Title: Equus caballus CKAP4 – Cytoskeleton associated protein 4 [F6VUR4]

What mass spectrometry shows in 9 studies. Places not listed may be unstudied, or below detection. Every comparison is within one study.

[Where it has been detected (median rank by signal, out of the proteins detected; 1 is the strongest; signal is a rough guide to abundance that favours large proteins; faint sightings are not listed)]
- myofibroblasts	rank 80 of 3200 (1 study)
- common digital extensor tendon	rank 140 of 3800 (1 study)
- superficial digital flexor tendon	rank 150 of 4600 (1 study)
- deep digital flexor tendon	rank 160 of 3900 (1 study)
- articular cartilage	rank 350 of 3000 (1 study)
- dental pulp	rank 210 of 880 (1 study)
- left ventricle	rank 670 of 4500 (1 study)
- yolk sac fluid	rank 260 of 660 (1 study)
- right ventricle	rank 720 of 4600 (1 study)
- endometrium	rank 690 of 2000 (1 study)
- right atrium	rank 1200 of 3900 (2 studies, 760 to 1500)
- left atrium	rank 1300 of 3800 (2 studies, 720 to 1800)

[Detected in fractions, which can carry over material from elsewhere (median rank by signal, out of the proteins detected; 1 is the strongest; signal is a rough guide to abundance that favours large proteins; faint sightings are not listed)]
- superficial digital flexor tendon, fascicles	rank 17 of 230 (1 study)
- superficial digital flexor tendon, interfascicular matrix	rank 30 of 370 (1 study)